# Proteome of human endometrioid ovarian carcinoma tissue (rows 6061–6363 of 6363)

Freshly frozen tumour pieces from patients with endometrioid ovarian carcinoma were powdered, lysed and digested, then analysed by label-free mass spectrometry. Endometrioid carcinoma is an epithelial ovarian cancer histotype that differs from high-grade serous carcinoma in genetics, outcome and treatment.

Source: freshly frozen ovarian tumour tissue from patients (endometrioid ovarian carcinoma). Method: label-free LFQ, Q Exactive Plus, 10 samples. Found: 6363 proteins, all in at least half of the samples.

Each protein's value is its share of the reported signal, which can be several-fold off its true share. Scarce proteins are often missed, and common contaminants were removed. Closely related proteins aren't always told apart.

| Rank | Gene name | Description | Share (ppm) | Found in |
| --- | --- | --- | --- | --- |
| 6061 | GDPD1 | Lysophospholipase D GDPD1 | 1.1 | 6/10 |
| 6062 | MPPED2 | Metallophosphoesterase MPPED2 | 1.1 | 5/10 |
| 6063 | XPO6 | Exportin-6 | 1.1 | 8/10 |
| 6064 | SDCBP2 | Syntenin-2 | 1.1 | 6/10 |
| 6065 | TFB1M | Dimethyladenosine transferase 1, mitochondrial | 1.1 | 6/10 |
| 6066 | MCF2L | Guanine nucleotide exchange factor DBS | 1.1 | 5/10 |
| 6067 | LRMDA | Leucine-rich melanocyte differentiation-associated protein | 1.1 | 8/10 |
| 6068 | AOX1 | Aldehyde oxidase | 1.1 | 7/10 |
| 6069 | MED12 | Mediator of RNA polymerase II transcription subunit 12 | 1.1 | 5/10 |
| 6070 | GRB7 | Growth factor receptor-bound protein 7 | 1.1 | 5/10 |
| 6071 | RPF1 | Ribosome production factor 1 | 1.1 | 7/10 |
| 6072 | RPUSD2 | Pseudouridylate synthase RPUSD2 | 1.1 | 6/10 |
| 6073 | SPOCK1 | Testican-1 | 1.1 | 6/10 |
| 6074 | TK1 | Thymidine kinase, cytosolic | 1.1 | 7/10 |
| 6075 | GAS7 | Growth arrest-specific protein 7 | 1.1 | 8/10 |
| 6076 | MAFF | Transcription factor MafF | 1.1 | 6/10 |
| 6077 | SLC52A3 | Solute carrier family 52, riboflavin transporter, member 3 | 1.1 | 5/10 |
| 6078 | ZCCHC3 | Zinc finger CCHC domain-containing protein 3 | 1.1 | 6/10 |
| 6079 | MED15 | Mediator of RNA polymerase II transcription subunit 15 | 1.1 | 5/10 |
| 6080 | ELF3 | ETS-related transcription factor Elf-3 | 1.1 | 5/10 |
| 6081 | TEP1 | Telomerase protein component 1 | 1.1 | 10/10 |
| 6082 | ICAM2 | Intercellular adhesion molecule 2 | 1.1 | 5/10 |
| 6083 | ELOA | Elongin-A | 1.1 | 6/10 |
| 6084 | NSMCE1 | Non-structural maintenance of chromosomes element 1 homolog | 1.1 | 6/10 |
| 6085 | C12orf57 | Protein C10 | 1.1 | 7/10 |
| 6086 | RIN3 | Ras and Rab interactor 3 | 1.1 | 10/10 |
| 6087 | BMP2K | BMP-2-inducible protein kinase | 1 | 8/10 |
| 6088 | TPK1 | Thiamine pyrophosphokinase 1 | 1 | 7/10 |
| 6089 | LYVE1 | Lymphatic vessel endothelial hyaluronic acid receptor 1 | 1 | 10/10 |
| 6090 | COPZ2 | Coatomer subunit zeta-2 | 1 | 5/10 |
| 6091 | NOTCH3 | Neurogenic locus notch homolog protein 3 | 1 | 10/10 |
| 6092 | CADPS | Calcium-dependent secretion activator 1 | 1 | 5/10 |
| 6093 | SMPD3 | Sphingomyelin phosphodiesterase 3 | 1 | 8/10 |
| 6094 | HEATR6 | HEAT repeat-containing protein 6 | 1 | 7/10 |
| 6095 | MALSU1 | Mitochondrial assembly of ribosomal large subunit protein 1 | 1 | 7/10 |
| 6096 | CD99L2 | CD99 antigen-like protein 2 | 1 | 5/10 |
| 6097 | WDR19 | WD repeat-containing protein 19 | 1 | 5/10 |
| 6098 | WIPF2 | WAS/WASL-interacting protein family member 2 | 1 | 5/10 |
| 6099 | FOS | Protein c-Fos | 1 | 5/10 |
| 6100 | PNPLA2 | Patatin-like phospholipase domain-containing protein 2 | 1 | 5/10 |
| 6101 | AMOT | Angiomotin | 1 | 5/10 |
| 6102 | ACOT8 | Acyl-coenzyme A thioesterase 8 | 1 | 6/10 |
| 6103 | MID1 | E3 ubiquitin-protein ligase Midline-1 | 1 | 6/10 |
| 6104 | EP400 | E1A-binding protein p400 | 1 | 8/10 |
| 6105 | DNAJC16 | DnaJ homolog subfamily C member 16 | 1 | 6/10 |
| 6106 | POLG2 | DNA polymerase subunit gamma-2 | 0.99 | 7/10 |
| 6107 | CNOT8 | CCR4-NOT transcription complex subunit 8 | 0.99 | 6/10 |
| 6108 | GNL3L | Guanine nucleotide-binding protein-like 3-like protein | 0.99 | 5/10 |
| 6109 | ADGRG2 | Adhesion G-protein coupled receptor G2 | 0.98 | 6/10 |
| 6110 | CCDC80 | Coiled-coil domain-containing protein 80 | 0.98 | 5/10 |
| 6111 | C6orf132 | Uncharacterized protein C6orf132 | 0.98 | 5/10 |
| 6112 | ERBB3 | Receptor tyrosine-protein kinase erbB-3 | 0.98 | 5/10 |
| 6113 | ATP7A | Copper-transporting ATPase 1 | 0.98 | 5/10 |
| 6114 | TOX3/TOX4/TOX | TOX high mobility group box family member 3 | 0.98 | 6/10 |
| 6115 | CA5B | Carbonic anhydrase 5B, mitochondrial | 0.98 | 6/10 |
| 6116 | DESI2 | Deubiquitinase DESI2 | 0.98 | 6/10 |
| 6117 | MTHFSD | Methenyltetrahydrofolate synthase domain-containing protein | 0.97 | 8/10 |
| 6118 | POMGNT2 | Protein O-linked-mannose beta-1,4-N-acetylglucosaminyltransferase 2 | 0.97 | 8/10 |
| 6119 | LARP1B | La-related protein 1B | 0.96 | 9/10 |
| 6120 | MMTAG2 | Multiple myeloma tumor-associated protein 2 | 0.96 | 9/10 |
| 6121 | MAP3K7 | Mitogen-activated protein kinase kinase kinase 7 | 0.96 | 8/10 |
| 6122 | PRMT2 | Protein arginine N-methyltransferase 2 | 0.95 | 5/10 |
| 6123 | MFSD6 | Major facilitator superfamily domain-containing protein 6 | 0.95 | 5/10 |
| 6124 | CNKSR1 | Connector enhancer of kinase suppressor of ras 1 | 0.95 | 7/10 |
| 6125 | PPP1R12B | Protein phosphatase 1 regulatory subunit 12B | 0.95 | 6/10 |
| 6126 | SLC25A25 | Mitochondrial adenyl nucleotide antiporter SLC25A25 | 0.94 | 7/10 |
| 6127 | SPATA18 | Mitochondria-eating protein | 0.94 | 6/10 |
| 6128 | LOX | Protein-lysine 6-oxidase | 0.94 | 6/10 |
| 6129 | GRAP | GRB2-related adapter protein | 0.94 | 5/10 |
| 6130 | UBE2E2 | Ubiquitin-conjugating enzyme E2 E2 | 0.94 | 9/10 |
| 6131 | NAV1 | Neuron navigator 1 | 0.93 | 5/10 |
| 6132 | CWF19L2 | CWF19-like protein 2 | 0.93 | 10/10 |
| 6133 | LMBRD2 | G-protein coupled receptor-associated protein LMBRD2 | 0.93 | 5/10 |
| 6134 | ATP8B1 | Phospholipid-transporting ATPase IC | 0.93 | 6/10 |
| 6135 | CERS6 | Ceramide synthase 6 | 0.93 | 7/10 |
| 6136 | JAG1 | Protein jagged-1 | 0.93 | 7/10 |
| 6137 | POLA2 | DNA polymerase alpha subunit B | 0.92 | 5/10 |
| 6138 | PEX13 | Peroxisomal membrane protein PEX13 | 0.92 | 6/10 |
| 6139 | PTK2B | Protein-tyrosine kinase 2-beta | 0.92 | 6/10 |
| 6140 | KDM3A | Lysine-specific demethylase 3A | 0.92 | 5/10 |
| 6141 | SDR16C5 | Epidermal retinol dehydrogenase 2 | 0.92 | 5/10 |
| 6142 | MOCS2 | Molybdopterin synthase catalytic subunit | 0.91 | 5/10 |
| 6143 | GRAMD4 | GRAM domain-containing protein 4 | 0.91 | 7/10 |
| 6144 | ARID3A | AT-rich interactive domain-containing protein 3A | 0.91 | 9/10 |
| 6145 | PTPRS | Receptor-type tyrosine-protein phosphatase S | 0.91 | 6/10 |
| 6146 | KDM6A | Lysine-specific demethylase 6A | 0.9 | 7/10 |
| 6147 | GZMK | Granzyme K | 0.9 | 6/10 |
| 6148 | ZFP91 | E3 ubiquitin-protein ligase ZFP91 | 0.9 | 5/10 |
| 6149 | MIER1 | Mesoderm induction early response protein 1 | 0.9 | 7/10 |
| 6150 | CYP2S1 | Cytochrome P450 2S1 | 0.89 | 6/10 |
| 6151 | SARM1 | NAD(+) hydrolase SARM1 | 0.89 | 5/10 |
| 6152 | ERAL1 | GTPase Era, mitochondrial | 0.89 | 6/10 |
| 6153 | PZP | Pregnancy zone protein | 0.89 | 10/10 |
| 6154 | S100P | Protein S100-P | 0.88 | 10/10 |
| 6155 | IRS1 | Insulin receptor substrate 1 | 0.88 | 6/10 |
| 6156 | ECHDC2 | Enoyl-CoA hydratase domain-containing protein 2, mitochondrial | 0.88 | 6/10 |
| 6157 | PIEZO1 | Piezo-type mechanosensitive ion channel component 1 | 0.88 | 5/10 |
| 6158 | OMD | Osteomodulin | 0.88 | 5/10 |
| 6159 | IRAK1 | Interleukin-1 receptor-associated kinase 1 | 0.87 | 6/10 |
| 6160 | RASSF5 | Ras association domain-containing protein 5 | 0.87 | 6/10 |
| 6161 | MYO10 | Unconventional myosin-X | 0.87 | 5/10 |
| 6162 | SEMA3C | Semaphorin-3C | 0.86 | 5/10 |
| 6163 | TNFRSF1B | Tumor necrosis factor receptor superfamily member 1B | 0.86 | 7/10 |
| 6164 | KIF13A | Kinesin-like protein KIF13A | 0.86 | 8/10 |
| 6165 | MTMR9 | Myotubularin-related protein 9 | 0.86 | 9/10 |
| 6166 | TUSC3 | Dolichyl-diphosphooligosaccharide--protein glycosyltransferase subunit TUSC3 | 0.86 | 5/10 |
| 6167 | R3HDM1 | R3H domain-containing protein 1 | 0.85 | 10/10 |
| 6168 | SENP8 | Sentrin-specific protease 8 | 0.85 | 5/10 |
| 6169 | ANXA9 | Annexin A9 | 0.85 | 5/10 |
| 6170 | PHLDB2 | Pleckstrin homology-like domain family B member 2 | 0.85 | 6/10 |
| 6171 | OTUD6B | Deubiquitinase OTUD6B | 0.85 | 5/10 |
| 6172 | SUPT7L | STAGA complex 65 subunit gamma | 0.85 | 7/10 |
| 6173 | CTDSPL2 | CTD small phosphatase-like protein 2 | 0.85 | 8/10 |
| 6174 | LPIN2 | Phosphatidate phosphatase LPIN2 | 0.84 | 8/10 |
| 6175 | VTCN1 | V-set domain-containing T-cell activation inhibitor 1 | 0.84 | 5/10 |
| 6176 | OGDHL | 2-oxoglutarate dehydrogenase-like, mitochondrial | 0.84 | 7/10 |
| 6177 | PXMP2 | Peroxisomal membrane protein 2 | 0.84 | 8/10 |
| 6178 | TC2N | Tandem C2 domains nuclear protein | 0.84 | 5/10 |
| 6179 | ZBED1 | E3 SUMO-protein ligase ZBED1 | 0.83 | 6/10 |
| 6180 | TTC7B | Tetratricopeptide repeat protein 7B | 0.83 | 6/10 |
| 6181 | IMPA2 | Inositol monophosphatase 2 | 0.83 | 5/10 |
| 6182 | VIT | Vitrin | 0.82 | 5/10 |
| 6183 | ATXN7L3B | Ataxin-7-like protein 3B | 0.82 | 5/10 |
| 6184 | ATG101 | Autophagy-related protein 101 | 0.82 | 7/10 |
| 6185 | RMND5A | E3 ubiquitin-protein transferase RMND5A | 0.82 | 5/10 |
| 6186 | CMTM6 | CKLF-like MARVEL transmembrane domain-containing protein 6 | 0.82 | 5/10 |
| 6187 | IP6K1 | Inositol hexakisphosphate kinase 1 | 0.82 | 10/10 |
| 6188 | TCN1 | Transcobalamin-1 | 0.81 | 8/10 |
| 6189 | STBD1 | Starch-binding domain-containing protein 1 | 0.81 | 6/10 |
| 6190 | SLC1A3 | Excitatory amino acid transporter 1 | 0.81 | 7/10 |
| 6191 | CXXC1 | CXXC-type zinc finger protein 1 | 0.81 | 10/10 |
| 6192 | RUFY3 | Protein RUFY3 | 0.8 | 6/10 |
| 6193 | MCFD2 | Multiple coagulation factor deficiency protein 2 | 0.8 | 5/10 |
| 6194 | ABI3BP | Target of Nesh-SH3 | 0.8 | 5/10 |
| 6195 | NAA40 | N-alpha-acetyltransferase 40 | 0.8 | 5/10 |
| 6196 | EYA3 | Protein phosphatase EYA3 | 0.8 | 7/10 |
| 6197 | VRK2 | Serine/threonine-protein kinase VRK2 | 0.79 | 5/10 |
| 6198 | SERPINB10 | Serpin B10 | 0.79 | 6/10 |
| 6199 | FGF2 | Fibroblast growth factor 2 | 0.79 | 5/10 |
| 6200 | RAB3IP | Rab-3A-interacting protein | 0.79 | 5/10 |
| 6201 | NMT2 | Glycylpeptide N-tetradecanoyltransferase 2 | 0.79 | 6/10 |
| 6202 | SELENOK | Selenoprotein K | 0.79 | 5/10 |
| 6203 | CARNMT1 | Carnosine N-methyltransferase | 0.78 | 6/10 |
| 6204 | BBS1 | BBSome complex member BBS1 | 0.78 | 8/10 |
| 6205 | GALC | Galactocerebrosidase | 0.77 | 8/10 |
| 6206 | DOCK4 | Dedicator of cytokinesis protein 4 | 0.77 | 5/10 |
| 6207 | LYST | Lysosomal-trafficking regulator | 0.77 | 5/10 |
| 6208 | RTL8C/RTL8A/RTL8B | Retrotransposon Gag-like protein 8C | 0.77 | 6/10 |
| 6209 | RALGAPA1 | Ral GTPase-activating protein subunit alpha-1 | 0.77 | 9/10 |
| 6210 | SRA1 | Steroid receptor RNA activator 1 | 0.77 | 5/10 |
| 6211 | THEM4 | Acyl-coenzyme A thioesterase THEM4 | 0.76 | 5/10 |
| 6212 | SFSWAP | Splicing factor, suppressor of white-apricot homolog | 0.76 | 6/10 |
| 6213 | ZMYND11 | Zinc finger MYND domain-containing protein 11 | 0.76 | 6/10 |
| 6214 | KIF1A | Kinesin-like protein KIF1A | 0.76 | 9/10 |
| 6215 | COLEC12 | Collectin-12 | 0.74 | 6/10 |
| 6216 | CCNT2 | Cyclin-T2 | 0.74 | 5/10 |
| 6217 | ADSS1 | Adenylosuccinate synthetase isozyme 1 | 0.74 | 8/10 |
| 6218 | KDM1B | Lysine-specific histone demethylase 2 | 0.73 | 10/10 |
| 6219 | GP2 | Pancreatic secretory granule membrane major glycoprotein GP2 | 0.72 | 7/10 |
| 6220 | SAA2 | Serum amyloid A-2 protein | 0.72 | 5/10 |
| 6221 | CROT | Peroxisomal carnitine O-octanoyltransferase | 0.72 | 5/10 |
| 6222 | ZNF346 | Zinc finger protein 346 | 0.72 | 5/10 |
| 6223 | CSNK1G1 | Casein kinase I isoform gamma-1 | 0.71 | 6/10 |
| 6224 | TCEAL1 | Transcription elongation factor A protein-like 1 | 0.71 | 10/10 |
| 6225 | CDC123 | Translation initiation factor eIF2 assembly protein | 0.71 | 8/10 |
| 6226 | HAUS1 | HAUS augmin-like complex subunit 1 | 0.71 | 5/10 |
| 6227 | HEXD | Hexosaminidase D | 0.71 | 5/10 |
| 6228 | PHYH | Phytanoyl-CoA dioxygenase, peroxisomal | 0.7 | 5/10 |
| 6229 | MRGBP | MRG/MORF4L-binding protein | 0.7 | 5/10 |
| 6230 | ZFYVE16 | Zinc finger FYVE domain-containing protein 16 | 0.7 | 5/10 |
| 6231 | THSD7A | Thrombospondin type-1 domain-containing protein 7A | 0.7 | 9/10 |
| 6232 | ARL6IP6 | ADP-ribosylation factor-like protein 6-interacting protein 6 | 0.69 | 5/10 |
| 6233 | GSTCD | Glutathione S-transferase C-terminal domain-containing protein | 0.69 | 8/10 |
| 6234 | PANX1 | Pannexin-1 | 0.69 | 7/10 |
| 6235 | DKK1 | Dickkopf-related protein 1 | 0.68 | 5/10 |
| 6236 | ERCC4 | DNA repair endonuclease XPF | 0.67 | 6/10 |
| 6237 | ACTG2 | Actin, gamma-enteric smooth muscle | 0.67 | 5/10 |
| 6238 | RASAL1 | RasGAP-activating-like protein 1 | 0.67 | 5/10 |
| 6239 | MTSS2 | Protein MTSS 2 | 0.67 | 6/10 |
| 6240 | MMRN1 | Multimerin-1 | 0.67 | 6/10 |
| 6241 | SAMD4B | Protein Smaug homolog 2 | 0.66 | 5/10 |
| 6242 | DDX55 | ATP-dependent RNA helicase DDX55 | 0.66 | 7/10 |
| 6243 | ENPP2 | Autotaxin | 0.66 | 6/10 |
| 6244 | PHEX | Phosphate-regulating neutral endopeptidase PHEX | 0.66 | 6/10 |
| 6245 | MYO7B | Unconventional myosin-VIIb | 0.65 | 5/10 |
| 6246 | LRRC8C | Volume-regulated anion channel subunit LRRC8C | 0.65 | 5/10 |
| 6247 | N4BP1 | NEDD4-binding protein 1 | 0.65 | 5/10 |
| 6248 | BRMS1L | Breast cancer metastasis-suppressor 1-like protein | 0.65 | 6/10 |
| 6249 | FZD7/FZD2 | Frizzled-7 | 0.64 | 5/10 |
| 6250 | LRRC14 | Leucine-rich repeat-containing protein 14 | 0.64 | 8/10 |
| 6251 | FOXO1/FOXO6 | Forkhead box protein O1 | 0.63 | 5/10 |
| 6252 | CCDC170 | Coiled-coil domain-containing protein 170 | 0.62 | 5/10 |
| 6253 | CES2 | Cocaine esterase | 0.62 | 5/10 |
| 6254 | GTPBP3 | 5-taurinomethyluridine-[tRNA] synthase subunit GTPB3, mitochondrial | 0.62 | 6/10 |
| 6255 | FBXL20 | F-box/LRR-repeat protein 20 | 0.62 | 5/10 |
| 6256 | PLXNC1 | Plexin-C1 | 0.61 | 5/10 |
| 6257 | CPZ | Carboxypeptidase Z | 0.61 | 5/10 |
| 6258 | EYA2 | Protein phosphatase EYA2 | 0.61 | 5/10 |
| 6259 | MST1R | Macrophage-stimulating protein receptor | 0.61 | 5/10 |
| 6260 | ADA2 | Adenosine deaminase 2 | 0.6 | 5/10 |
| 6261 | ZFYVE1 | Zinc finger FYVE domain-containing protein 1 | 0.6 | 7/10 |
| 6262 | SERPINE1 | Plasminogen activator inhibitor 1 | 0.6 | 6/10 |
| 6263 | ACAD11 | Acyl-CoA dehydrogenase family member 11 | 0.6 | 7/10 |
| 6264 | SLCO3A1 | Solute carrier organic anion transporter family member 3A1 | 0.59 | 6/10 |
| 6265 | RYBP | RING1 and YY1-binding protein | 0.59 | 6/10 |
| 6266 | CCDC82 | Coiled-coil domain-containing protein 82 | 0.59 | 8/10 |
| 6267 | SGPP1 | Sphingosine-1-phosphate phosphatase 1 | 0.59 | 6/10 |
| 6268 | METTL2B | tRNA N(3)-cytidine methyltransferase METTL2B | 0.58 | 5/10 |
| 6269 | ADAMTSL4 | ADAMTS-like protein 4 | 0.58 | 8/10 |
| 6270 | SLC2A3/SLC2A14 | Solute carrier family 2, facilitated glucose transporter member 3 | 0.58 | 8/10 |
| 6271 | ARHGEF28 | Rho guanine nucleotide exchange factor 28 | 0.58 | 5/10 |
| 6272 | PEX10 | Peroxisome biogenesis factor 10 | 0.57 | 9/10 |
| 6273 | TMEM161A | Transmembrane protein 161A | 0.56 | 8/10 |
| 6274 | TOR3A | Torsin-3A | 0.56 | 5/10 |
| 6275 | TOMM40L | Mitochondrial import receptor subunit TOM40B | 0.56 | 5/10 |
| 6276 | MBD1 | Methyl-CpG-binding domain protein 1 | 0.54 | 6/10 |
| 6277 | LRRTM1 | Leucine-rich repeat transmembrane neuronal protein 1 | 0.54 | 5/10 |
| 6278 | ANO1 | Anoctamin-1 | 0.53 | 6/10 |
| 6279 | C1orf122 | Uncharacterized protein C1orf122 | 0.53 | 10/10 |
| 6280 | VMA22 | Vacuolar ATPase assembly protein VMA22 | 0.53 | 6/10 |
| 6281 | RARRES1 | Retinoic acid receptor responder protein 1 | 0.53 | 6/10 |
| 6282 | GPT | Alanine aminotransferase 1 | 0.53 | 7/10 |
| 6283 | DCAF6 | DDB1- and CUL4-associated factor 6 | 0.51 | 6/10 |
| 6284 | TSKU | Tsukushi | 0.5 | 5/10 |
| 6285 | TACC3 | Transforming acidic coiled-coil-containing protein 3 | 0.49 | 7/10 |
| 6286 | S100A1 | Protein S100-A1 | 0.49 | 7/10 |
| 6287 | PAN2 | PAN2-PAN3 deadenylation complex catalytic subunit PAN2 | 0.49 | 5/10 |
| 6288 | LRP4 | Low-density lipoprotein receptor-related protein 4 | 0.49 | 5/10 |
| 6289 | ARMC3 | Armadillo repeat-containing protein 3 | 0.48 | 5/10 |
| 6290 | SHROOM2 | Protein Shroom2 | 0.48 | 6/10 |
| 6291 | SLX9 | Ribosome biogenesis protein SLX9 homolog | 0.48 | 5/10 |
| 6292 | ZYG11B | Protein zyg-11 homolog B | 0.47 | 5/10 |
| 6293 | TGFB1 | Transforming growth factor beta-1 proprotein | 0.47 | 5/10 |
| 6294 | POMK | Protein O-mannose kinase | 0.47 | 5/10 |
| 6295 | AMY2B/AMY2A | Alpha-amylase 2B | 0.47 | 9/10 |
| 6296 | ANGEL2 | Protein angel homolog 2 | 0.47 | 6/10 |
| 6297 | ZFAND2B | AN1-type zinc finger protein 2B | 0.46 | 7/10 |
| 6298 | NSMAF | Protein FAN | 0.46 | 6/10 |
| 6299 | PRMT9 | Protein arginine N-methyltransferase 9 | 0.46 | 6/10 |
| 6300 | GEMIN2 | Gem-associated protein 2 | 0.45 | 5/10 |
| 6301 | DENND2B | DENN domain-containing protein 2B | 0.45 | 6/10 |
| 6302 | NFKBIE | NF-kappa-B inhibitor epsilon | 0.45 | 5/10 |
| 6303 | ST3GAL1 | CMP-N-acetylneuraminate-beta-galactosamide-alpha-2,3-sialyltransferase 1 | 0.44 | 5/10 |
| 6304 | RPTN | Repetin | 0.44 | 6/10 |
| 6305 | PATZ1 | POZ-, AT hook-, and zinc finger-containing protein 1 | 0.42 | 5/10 |
| 6306 | CASP2 | Caspase-2 | 0.42 | 10/10 |
| 6307 | TMEM186 | Transmembrane protein 186 | 0.41 | 6/10 |
| 6308 | EDRF1 | Erythroid differentiation-related factor 1 | 0.41 | 6/10 |
| 6309 | RPL26L1 | Ribosomal protein uL24-like | 0.41 | 10/10 |
| 6310 | PRR12 | Proline-rich protein 12 | 0.4 | 5/10 |
| 6311 | SPON2 | Spondin-2 | 0.4 | 5/10 |
| 6312 | MUC4 | Mucin-4 | 0.4 | 5/10 |
| 6313 | KBTBD2 | Kelch repeat and BTB domain-containing protein 2 | 0.39 | 5/10 |
| 6314 | NPRL3 | GATOR1 complex protein NPRL3 | 0.39 | 5/10 |
| 6315 | ATG2B | Autophagy-related protein 2 homolog B | 0.39 | 5/10 |
| 6316 | PALM3 | Paralemmin-3 | 0.39 | 5/10 |
| 6317 | ADAM12 | Disintegrin and metalloproteinase domain-containing protein 12 | 0.39 | 9/10 |
| 6318 | FGR | Tyrosine-protein kinase Fgr | 0.39 | 5/10 |
| 6319 | EIF4E3 | Eukaryotic translation initiation factor 4E type 3 | 0.39 | 5/10 |
| 6320 | VNN1 | Pantetheinase | 0.39 | 7/10 |
| 6321 | F13B | Coagulation factor XIII B chain | 0.38 | 10/10 |
| 6322 | SIDT2 | SID1 transmembrane family member 2 | 0.38 | 7/10 |
| 6323 | SH3RF1 | E3 ubiquitin-protein ligase SH3RF1 | 0.38 | 7/10 |
| 6324 | SIPA1L3 | Signal-induced proliferation-associated 1-like protein 3 | 0.38 | 5/10 |
| 6325 | SYNM | Synemin | 0.36 | 6/10 |
| 6326 | CTSE | Cathepsin E | 0.35 | 5/10 |
| 6327 | SLC9A9 | Sodium/hydrogen exchanger 9 | 0.35 | 5/10 |
| 6328 | EAPP | E2F-associated phosphoprotein | 0.35 | 7/10 |
| 6329 | ZEB1 | Zinc finger E-box-binding homeobox 1 | 0.35 | 6/10 |
| 6330 | MT-CO3 | Cytochrome c oxidase subunit 3 | 0.34 | 10/10 |
| 6331 | CA4 | Carbonic anhydrase 4 | 0.33 | 5/10 |
| 6332 | ADAMTS12 | A disintegrin and metalloproteinase with thrombospondin motifs 12 | 0.33 | 5/10 |
| 6333 | IL1RAP | Interleukin-1 receptor accessory protein | 0.32 | 5/10 |
| 6334 | EPHA4 | Ephrin type-A receptor 4 | 0.31 | 6/10 |
| 6335 | FLRT3 | Leucine-rich repeat transmembrane protein FLRT3 | 0.31 | 6/10 |
| 6336 | SMTN | Smoothelin | 0.3 | 9/10 |
| 6337 | FOXL2 | Forkhead box protein L2 | 0.3 | 6/10 |
| 6338 | MMP8 | Neutrophil collagenase | 0.29 | 6/10 |
| 6339 | ARAP3 | Arf-GAP with Rho-GAP domain, ANK repeat and PH domain-containing protein 3 | 0.28 | 5/10 |
| 6340 | CKMT2 | Creatine kinase S-type, mitochondrial | 0.28 | 7/10 |
| 6341 | SLC25A17 | Peroxisomal membrane protein PMP34 | 0.27 | 6/10 |
| 6342 | CRMP1 | Dihydropyrimidinase-related protein 1 | 0.26 | 6/10 |
| 6343 | MUC13 | Mucin-13 | 0.25 | 5/10 |
| 6344 | CGB7/CGB3/CGB2/… | Choriogonadotropin subunit beta 7 | 0.23 | 7/10 |
| 6345 | ESF1 | ESF1 homolog | 0.23 | 5/10 |
| 6346 | CDAN1 | Codanin-1 | 0.23 | 5/10 |
| 6347 | ROR1 | Inactive tyrosine-protein kinase transmembrane receptor ROR1 | 0.23 | 6/10 |
| 6348 | FAM120C | Constitutive coactivator of PPAR-gamma-like protein 2 | 0.23 | 5/10 |
| 6349 | ATP5IF1 | ATPase inhibitor, mitochondrial | 0.22 | 8/10 |
| 6350 | LIAT1 | Protein LIAT1 | 0.21 | 5/10 |
| 6351 | ALDH1A2 | Retinal dehydrogenase 2 | 0.19 | 5/10 |
| 6352 | CREBBP | CREB-binding protein | 0.19 | 5/10 |
| 6353 | VIL1 | Villin-1 | 0.18 | 5/10 |
| 6354 | HAPLN1 | Hyaluronan and proteoglycan link protein 1 | 0.17 | 6/10 |
| 6355 | HSD3B1 | 3 beta-hydroxysteroid dehydrogenase/Delta 5-->4-isomerase type 1 | 0.15 | 9/10 |
| 6356 | PEAK1 | Inactive tyrosine-protein kinase PEAK1 | 0.14 | 5/10 |
| 6357 | IFI44L | Interferon-induced protein 44-like | 0.12 | 5/10 |
| 6358 | CA3 | Carbonic anhydrase 3 | 0.11 | 8/10 |
| 6359 | DPP6 | A-type potassium channel modulatory protein DPP6 | 0.099 | 5/10 |
| 6360 | PAPLN | Papilin | 0.084 | 6/10 |
| 6361 | CYP19A1 | Aromatase | 0.081 | 7/10 |
| 6362 | PAPPA2 | Pappalysin-2 | 0.041 | 5/10 |
| 6363 | STS | Steryl-sulfatase | 0.032 | 6/10 |